Title: Cdip1 (Cell death-inducing p53-target protein 1), Mus musculus

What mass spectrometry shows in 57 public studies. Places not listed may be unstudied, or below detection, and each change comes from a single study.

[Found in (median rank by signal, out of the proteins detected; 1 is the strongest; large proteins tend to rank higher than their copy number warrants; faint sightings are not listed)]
corpus callosum — no. 1000 of 4500 (1 study)
brain — no. 2100 of 5600 (11 studies, middle half 1900 to 2600)
primary neurons — no. 2800 of 9200 (1 study)
hippocampus — no. 2100 of 4500 (17 studies, middle half 1300 to 2800)
right ventricle — no. 2400 of 4900 (1 study)
olfactory bulb — no. 2100 of 3600 (1 study)
striatum — no. 3000 of 6700 (4 studies, 1300 to 5600)
late 2-cell embryo — no. 2600 of 5200 (2 studies, 2500 to 2700)
thalamus — no. 3500 of 8800 (1 study)
late 1-cell embryo — no. 2800 of 5200 (2 studies, 2500 to 3100)
left ventricle — no. 2800 of 5200 (2 studies, 2500 to 3100)
prefrontal cortex — no. 3300 of 6400 (1 study)
cerebral cortex — no. 3400 of 6600 (7 studies, 2700 to 4400)
cortical neurons — no. 3900 of 6000 (1 study)
hippocampal neurons — no. 4500 of 8000 (1 study)
cerebellum — no. 4000 of 6000 (1 study)
brown adipose tissue — no. 4600 of 7900 (1 study)
retina — no. 4600 of 7300 (1 study)
skeletal muscle — no. 4800 of 7500 (2 studies, 4500 to 5100)
subcutaneous adipose tissue — no. 5400 of 8700 (1 study)
visceral adipose tissue — no. 5500 of 8700 (1 study)

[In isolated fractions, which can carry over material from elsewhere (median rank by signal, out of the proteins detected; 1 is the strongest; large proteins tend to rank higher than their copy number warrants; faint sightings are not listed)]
brain, extracellular vesicles — no. 880 of 3700 (1 study)
hippocampus, synaptosomes — no. 1400 of 8100 (1 study)
cerebral cortex, synaptosomes — no. 1800 of 8100 (1 study)

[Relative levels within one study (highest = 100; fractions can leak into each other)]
late 2-cell embryo 100, 4-cell embryo 73, late 1-cell embryo 63, MII oocytes 51, down to blastocyst 19
dorsal spinal cord 100, sciatic nerve 33, dorsal root ganglion 15

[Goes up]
Compound 27 Elovl1 inhibitor (7 days) vs vehicle [membrane fraction of bone marrow cells from INR leukemic mice co-cultured with bone marrow endothelial cells]: 2.3-fold (n=3)
4 weeks vs 1 week of age [brain of C57BL/6J mice]: 2.6-fold (n=9)

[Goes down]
8-cell embryo vs 4-cell embryo [mouse oocytes and preimplantation embryos]: 2.7-fold (n=3)
methyl beta-cyclodextrin (24 h) vs vehicle [membrane fraction of bone marrow cells from INR leukemic mice cultured ex vivo]: 1.6-fold (n=3)
Pkp2 conditional knockout vs control [right ventricle of mice]: 1.6-fold (n=5)

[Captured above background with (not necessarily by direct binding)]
LysoTag lysosome IP vs mock IP [anti-HA pull-downs from homozygous VPS35 D620N knock-in mouse embryonic fibroblasts]: quantified only in DMSO lysosome IP (n=6)

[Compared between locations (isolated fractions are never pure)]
brain capillary fraction vs whole brain lysate [Mus musculus]: 2.6-fold lower (n=4)
dorsal spinal cord vs dorsal root ganglia [Mus musculus]: 6.1-fold higher (n=6)

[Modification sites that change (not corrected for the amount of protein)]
T27 phosphorylation (Q9DB75): TrkC D240A;D242A knock-in vs wild type [cortex of 4-6 week-old mice]: 1.3-fold higher (n=4)
T27 phosphorylation (Q9DB75): TrkC D240A;D242A knock-in vs wild type [hippocampus of 4-week-old mice]: 1.6-fold higher (n=4)